## Chlorocebus sabaeus PAIP2 Poly(A) binding protein interacting protein 2

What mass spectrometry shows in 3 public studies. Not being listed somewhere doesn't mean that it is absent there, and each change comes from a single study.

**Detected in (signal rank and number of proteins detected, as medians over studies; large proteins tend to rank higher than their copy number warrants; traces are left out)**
Vero E6 cells (Chlorocebus sabaeus with Severe acute respiratory syndrome coronavirus 2) — rank 1700 of 5200 (2 studies, 1600 to 1800)
COS-7 cells — rank 3600 of 7900 (1 study)

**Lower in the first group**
Vero E6 African green monkey kidney cells | SARS-CoV-2 infection (24 h) vs mock | 1.5-fold (n=3)